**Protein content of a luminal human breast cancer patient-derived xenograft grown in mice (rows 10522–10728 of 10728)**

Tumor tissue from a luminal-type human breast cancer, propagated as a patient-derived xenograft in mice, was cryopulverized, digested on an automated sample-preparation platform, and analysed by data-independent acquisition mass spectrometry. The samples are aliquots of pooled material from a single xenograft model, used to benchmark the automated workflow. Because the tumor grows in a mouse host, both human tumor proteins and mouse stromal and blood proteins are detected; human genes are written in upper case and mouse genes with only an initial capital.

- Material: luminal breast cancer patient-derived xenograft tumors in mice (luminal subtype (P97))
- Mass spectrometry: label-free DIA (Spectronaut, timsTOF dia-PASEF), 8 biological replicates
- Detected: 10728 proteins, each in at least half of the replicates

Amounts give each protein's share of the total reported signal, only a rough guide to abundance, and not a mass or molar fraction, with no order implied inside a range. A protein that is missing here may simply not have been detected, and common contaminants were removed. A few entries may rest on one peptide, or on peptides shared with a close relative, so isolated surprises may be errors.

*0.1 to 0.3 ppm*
gene name	name	organism
Adamts4	A disintegrin and metalloproteinase with thrombospondin motifs 4	Mus musculus
Ankmy2	Ankyrin repeat and MYND domain-containing protein 2	Mus musculus
Ankrd27	Ankyrin repeat domain-containing protein 27	Mus musculus
Arhgap12	Rho GTPase-activating protein 12	Mus musculus
ARHGEF26	Rho guanine nucleotide exchange factor 26	Homo sapiens
ARMCX2	Armadillo repeat-containing X-linked protein 2	Homo sapiens
Atf1	Cyclic AMP-dependent transcription factor ATF-1	Mus musculus
ATP1A2	Sodium/potassium-transporting ATPase subunit alpha-2	Homo sapiens
Atp2a3	Sarcoplasmic/endoplasmic reticulum calcium ATPase 3	Mus musculus
Bccip	BRCA2 and CDKN1A-interacting protein	Mus musculus
Bcl2l13	Bcl-2-like protein 13	Mus musculus
Bloc1s6	Biogenesis of lysosome-related organelles complex 1 subunit 6	Mus musculus
Carnmt1	Carnosine N-methyltransferase	Mus musculus
CCDC141	Coiled-coil domain-containing protein 141	Homo sapiens
Ccdc8	Coiled-coil domain-containing protein 8 homolog	Mus musculus
Cd200r1l/Cd200r5/Cd200r1	Cell surface glycoprotein CD200 receptor 2	Mus musculus
CD320	CD320 antigen	Homo sapiens
CDK10	Cyclin-dependent kinase 10	Homo sapiens
Cdk5rap2	CDK5 regulatory subunit-associated protein 2	Mus musculus
CENPV	Centromere protein V	Homo sapiens
CEP20	Centrosomal protein 20	Homo sapiens
Cep43	Centrosomal protein 43	Mus musculus
CKAP2L	Cytoskeleton-associated protein 2-like	Homo sapiens
Clta	Clathrin light chain A	Mus musculus
Coq9	Ubiquinone biosynthesis protein COQ9, mitochondrial	Mus musculus
DAB2	Disabled homolog 2	Homo sapiens
Ddb1	DNA damage-binding protein 1	Mus musculus
Dnph1	5-hydroxymethyl-dUMP N-hydrolase	Mus musculus
Dock1	Dedicator of cytokinesis protein 1	Mus musculus
Ect2	Protein ECT2	Mus musculus
Eif4ebp2	Eukaryotic translation initiation factor 4E-binding protein 2	Mus musculus
Etv3	ETS translocation variant 3	Mus musculus
FABP3	Fatty acid-binding protein, heart	Homo sapiens
FAT2	Protocadherin Fat 2	Homo sapiens
FBXL12	F-box/LRR-repeat protein 12	Homo sapiens
Fbxl8	F-box/LRR-repeat protein 8	Mus musculus
FCHSD1	F-BAR and double SH3 domains protein 1	Homo sapiens
FHDC1	FH2 domain-containing protein 1	Homo sapiens
Frmd4a	FERM domain-containing protein 4A	Mus musculus
FXYD6P3	Putative FXYD domain-containing ion transport regulator 8	Homo sapiens
GASK1A	Golgi-associated kinase 1A	Homo sapiens
GBP4	Guanylate-binding protein 4	Homo sapiens
Gosr2	Golgi SNAP receptor complex member 2	Mus musculus
Gsk3b	Glycogen synthase kinase-3 beta	Mus musculus
Hip1r	Huntingtin-interacting protein 1-related protein	Mus musculus
Hmbs	Porphobilinogen deaminase	Mus musculus
Hopx	Homeodomain-only protein	Mus musculus
HSD17B2	17-beta-hydroxysteroid dehydrogenase type 2	Homo sapiens
Ifi214/Pyhin1	Pyrin and HIN domain-containing protein 1-like	Mus musculus
IFITM2	Interferon-induced transmembrane protein 2	Homo sapiens
Ift22	Intraflagellar transport protein 22 homolog	Mus musculus
Igfbp5	Insulin-like growth factor-binding protein 5	Mus musculus
INO80B	INO80 complex subunit B	Homo sapiens
Itch	E3 ubiquitin-protein ligase Itchy	Mus musculus
KCNK5	Potassium channel subfamily K member 5	Homo sapiens
Kctd12	BTB/POZ domain-containing protein KCTD12	Mus musculus
Khdc4	KH homology domain-containing protein 4	Mus musculus
KIAA0825	Uncharacterized protein KIAA0825	Homo sapiens
L2hgdh	L-2-hydroxyglutarate dehydrogenase, mitochondrial	Mus musculus
LIPE	Hormone-sensitive lipase	Homo sapiens
Lrmda	Leucine-rich melanocyte differentiation-associated protein	Mus musculus
Lrrc25	Leucine-rich repeat-containing protein 25	Mus musculus
Lrrk2	Leucine-rich repeat serine/threonine-protein kinase 2	Mus musculus
Lsm14b	Protein LSM14 homolog B	Mus musculus
Map6	Microtubule-associated protein 6	Mus musculus
Mark1	Serine/threonine-protein kinase MARK1	Mus musculus
MCM10	Protein MCM10 homolog	Homo sapiens
Med24	Mediator of RNA polymerase II transcription subunit 24	Mus musculus
Mpdz	Multiple PDZ domain protein	Mus musculus
Mrpl4	Large ribosomal subunit protein uL4m	Mus musculus
Mrps10	Small ribosomal subunit protein uS10m	Mus musculus
Mtcl2	Microtubule cross-linking factor 2	Mus musculus
Mzt2	Mitotic-spindle organizing protein 2	Mus musculus
NAV2	Neuron navigator 2	Homo sapiens
Ncam2	Neural cell adhesion molecule 2	Mus musculus
Ndufs6	NADH dehydrogenase [ubiquinone] iron-sulfur protein 6, mitochondrial	Mus musculus
Nelfe	Negative elongation factor E	Mus musculus
Nkap	NF-kappa-B-activating protein	Mus musculus
Nrbp1	Nuclear receptor-binding protein	Mus musculus
Nsmaf	Protein FAN	Mus musculus
Nsun6	tRNA (cytosine(72)-C(5))-methyltransferase NSUN6	Mus musculus
Nup188	Nucleoporin NUP188	Mus musculus
NWD1	NACHT domain- and WD repeat-containing protein 1	Homo sapiens
ORC6	Origin recognition complex subunit 6	Homo sapiens
Osbpl3	Oxysterol-binding protein-related protein 3	Mus musculus
PAX9	Paired box protein Pax-9	Homo sapiens
Paxbp1	PAX3- and PAX7-binding protein 1	Mus musculus
PLCB2	1-phosphatidylinositol 4,5-bisphosphate phosphodiesterase beta-2	Homo sapiens
Pou2f1	POU domain, class 2, transcription factor 1	Mus musculus
Ppan	Suppressor of SWI4 1 homolog	Mus musculus
PRDM2	PR domain zinc finger protein 2	Homo sapiens
PRELP	Prolargin	Homo sapiens
Prim1	DNA primase small subunit	Mus musculus
Psmg1	Proteasome assembly chaperone 1	Mus musculus
PTGS2	Prostaglandin G/H synthase 2	Homo sapiens
Ptpn9	Tyrosine-protein phosphatase non-receptor type 9	Mus musculus
Ptprs	Receptor-type tyrosine-protein phosphatase S	Mus musculus
Q80X32	UPF0461 protein C5orf24 homolog	Mus musculus
R3HCC1L	Coiled-coil domain-containing protein R3HCC1L	Homo sapiens
Rab3d	Ras-related protein Rab-3D	Mus musculus
Rab3ip	Rab-3A-interacting protein	Mus musculus
Rab8a	Ras-related protein Rab-8A	Mus musculus
Rbbp6	E3 ubiquitin-protein ligase RBBP6	Mus musculus
RBM18	Probable RNA-binding protein 18	Homo sapiens
REX1BD	Required for excision 1-B domain-containing protein	Homo sapiens
REXO5	RNA exonuclease 5	Homo sapiens
Rfc2	Replication factor C subunit 2	Mus musculus
RFTN1	Raftlin	Homo sapiens
Riok1	Serine/threonine-protein kinase RIO1	Mus musculus
Rnf20	E3 ubiquitin-protein ligase BRE1A	Mus musculus
RTEL1	Regulator of telomere elongation helicase 1	Homo sapiens
Sarg	Specifically androgen-regulated gene protein	Mus musculus
Sbspon	Somatomedin-B and thrombospondin type-1 domain-containing protein	Mus musculus
SEMA4D	Semaphorin-4D	Homo sapiens
Sh3glb2	Endophilin-B2	Mus musculus
Shc1	SHC-transforming protein 1	Mus musculus
SLC18B1	MFS-type transporter SLC18B1	Homo sapiens
SLC25A14	Brain mitochondrial carrier protein 1	Homo sapiens
SLC41A3	Solute carrier family 41 member 3	Homo sapiens
Slc7a1	High affinity cationic amino acid transporter 1	Mus musculus
SMIM8	Small integral membrane protein 8	Homo sapiens
Smox	Spermine oxidase	Mus musculus
SMPDL3A	Cyclic GMP-AMP phosphodiesterase SMPDL3A	Homo sapiens
SOX11	Transcription factor SOX-11	Homo sapiens
Sphk2	Sphingosine kinase 2	Mus musculus
Srgap2	SLIT-ROBO Rho GTPase-activating protein 2	Mus musculus
Stk10	Serine/threonine-protein kinase 10	Mus musculus
TCF7L1	Transcription factor 7-like 1	Homo sapiens
Tfdp1	Transcription factor Dp-1	Mus musculus
Tfrc	Transferrin receptor protein 1	Mus musculus
TGM7	Protein-glutamine gamma-glutamyltransferase Z	Homo sapiens
Thoc1	THO complex subunit 1	Mus musculus
TMEM237	Transmembrane protein 237	Homo sapiens
Tom1l2	TOM1-like protein 2	Mus musculus
TPK1	Thiamine pyrophosphokinase 1	Homo sapiens
Tpk1	Thiamine pyrophosphokinase 1	Mus musculus
Trappc12	Trafficking protein particle complex subunit 12	Mus musculus
Tsc1	Hamartin	Mus musculus
Txndc12	Thioredoxin domain-containing protein 12	Mus musculus
Txnl1	Thioredoxin-like protein 1	Mus musculus
Ublcp1	Ubiquitin-like domain-containing CTD phosphatase 1	Mus musculus
Ubr7	Putative E3 ubiquitin-protein ligase UBR7	Mus musculus
Uck1	Uridine-cytidine kinase 1	Mus musculus
Usp12	Ubiquitin carboxyl-terminal hydrolase 12	Mus musculus
USP17L5/USP17L15/USP17L13/…	Ubiquitin carboxyl-terminal hydrolase 17-like protein 5	Homo sapiens
Usp50	Ubiquitin carboxyl-terminal hydrolase 50	Mus musculus
UVSSA	UV-stimulated scaffold protein A	Homo sapiens
Vipas39	Spermatogenesis-defective protein 39 homolog	Mus musculus
Vps39	Vam6/Vps39-like protein	Mus musculus
WT1	Wilms tumor protein	Homo sapiens
ZBTB22	Zinc finger and BTB domain-containing protein 22	Homo sapiens
Zmiz2	Zinc finger MIZ domain-containing protein 2	Mus musculus
Znf330	Zinc finger protein 330	Mus musculus
Znf583	Zinc finger protein 583	Mus musculus

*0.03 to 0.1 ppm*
gene	protein name	organism
Ap1s3	AP-1 complex subunit sigma-3	Mus musculus
ARB2A	Cotranscriptional regulator ARB2A	Homo sapiens
Atp7a	Copper-transporting ATPase 1	Mus musculus
C2orf78	Uncharacterized protein C2orf78	Homo sapiens
Cbx2	Chromobox protein homolog 2	Mus musculus
CEP89	Centrosomal protein of 89 kDa	Homo sapiens
Clca3a1	Calcium-activated chloride channel regulator 3A-1	Mus musculus
Crebbp	Histone lysine acetyltransferase CREBBP	Mus musculus
Ctif	CBP80/20-dependent translation initiation factor	Mus musculus
Cyc1	Cytochrome c1, heme protein, mitochondrial	Mus musculus
FAM171A1	Protein FAM171A1	Homo sapiens
FBLL1	RNA 2'-O-methyltransferase FBLL1	Homo sapiens
GAS2L3	GAS2-like protein 3	Homo sapiens
GLI3	Transcriptional activator GLI3	Homo sapiens
Hirip3	HIRA-interacting protein 3	Mus musculus
Ift81	Intraflagellar transport protein 81 homolog	Mus musculus
KATNBL1	KATNB1-like protein 1	Homo sapiens
Kctd5	BTB/POZ domain-containing protein KCTD5	Mus musculus
Lemd3	Inner nuclear membrane protein Man1	Mus musculus
Mlst8	Target of rapamycin complex subunit LST8	Mus musculus
Ncoa2	Nuclear receptor coactivator 2	Mus musculus
Orc3	Origin recognition complex subunit 3	Mus musculus
Pno1	RNA-binding protein PNO1	Mus musculus
Prepl	Prolyl endopeptidase-like	Mus musculus
RGPD5	RANBP2-like and GRIP domain-containing protein 5/6	Homo sapiens
Rif1	Telomere-associated protein RIF1	Mus musculus
SH3BP5	SH3 domain-binding protein 5	Homo sapiens
Slc33a1	Acetyl-coenzyme A transporter 1	Mus musculus
Slc44a1	Choline transporter-like protein 1	Mus musculus
Smpx	Small muscular protein	Mus musculus
Snx33	Sorting nexin-33	Mus musculus
Spag7	Sperm-associated antigen 7	Mus musculus
Syne1	Nesprin-1	Mus musculus
SYNJ1	Synaptojanin-1	Homo sapiens
Tfcp2	Alpha-globin transcription factor CP2	Mus musculus
Tram1	Translocating chain-associated membrane protein 1	Mus musculus
Trim33	E3 ubiquitin-protein ligase TRIM33	Mus musculus
Vps37a	Vacuolar protein sorting-associated protein 37A	Mus musculus
Wwtr1	WW domain-containing transcription regulator protein 1	Mus musculus
ZNF22	Zinc finger protein 22	Homo sapiens
Znf568	Zinc finger protein 568	Mus musculus

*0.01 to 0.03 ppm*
symbol	name	matched species
Arhgap6	Rho GTPase-activating protein 6	Mus musculus
Fxr2	RNA-binding protein FXR2	Mus musculus
Gcdh	Glutaryl-CoA dehydrogenase, mitochondrial	Mus musculus
Ilrun	Protein ILRUN	Mus musculus
Ints7	Integrator complex subunit 7	Mus musculus
LAMA3	Laminin subunit alpha-3	Homo sapiens
Med31	Mediator of RNA polymerase II transcription subunit 31	Mus musculus
Nell2	Protein kinase C-binding protein NELL2	Mus musculus
SLIT3	Slit homolog 3 protein	Homo sapiens
TATDN2	3'-5' RNA nuclease TATDN2	Homo sapiens
Xkrx	XK-related protein 2	Mus musculus

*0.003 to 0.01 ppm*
gene	protein
DDX43	Probable ATP-dependent RNA helicase DDX43